ycaR UPF0434 protein YcaR in Escherichia coli

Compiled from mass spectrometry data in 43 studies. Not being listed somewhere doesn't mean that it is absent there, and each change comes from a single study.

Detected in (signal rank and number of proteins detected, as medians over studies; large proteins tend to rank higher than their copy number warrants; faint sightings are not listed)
  biofilm [rank 440 of 2400 (1 study)]
  cultured cells [rank 740 of 1900 (38 studies, middle half 520 to 950)]
  cultured cells (Escherichia coli with Eggerthella lenta) [rank 710 of 1300 (1 study)]
  cultured cells (Escherichia coli with Escherichia virus T7) [rank 1100 of 2700 (1 study)]
  cultured cells (Escherichia coli with Piromyces finnis) [rank 970 of 1600 (1 study)]

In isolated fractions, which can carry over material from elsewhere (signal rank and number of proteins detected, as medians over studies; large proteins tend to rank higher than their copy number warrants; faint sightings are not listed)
  cultured cells, insoluble fraction [rank 580 of 2100 (1 study)]

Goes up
  uropathogenic Escherichia coli CFT073 cells grown in MOPS glucose minimal medium | fur deletion vs wild type, anaerobic growth | 1.9× (n=3)
  Escherichia coli K-12 MG1655 cells grown in MOPS glucose minimal medium | fur deletion vs wild type, anaerobic growth | 1.7× (n=3)
  Escherichia coli K-12 MG1655 cells grown in MOPS glucose minimal medium | fur ryhB double deletion vs wild type, anaerobic growth | 2.3× (n=3)
  engineered E. coli strain MX203 cultures | 0.05 mM IPTG vs no IPTG, phaB plasmid | 1.8× (n=3)
  human SNU-C5 colorectal cancer cells | EPEC-1 TirAA infection (2 h) vs uninfected | 48× (n=2)

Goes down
  engineered formatotrophic Escherichia coli K4 strains carrying the mevalonate pathway plasmid | evolved K4Me1 vs K4e parental strain, during mevalonate production | 1.8× (n=4)
  Escherichia coli BLR(DE3) cells grown in Luria Bertani broth | stationary phase (22 h) vs exponential phase (3 h) | 4× (n=5)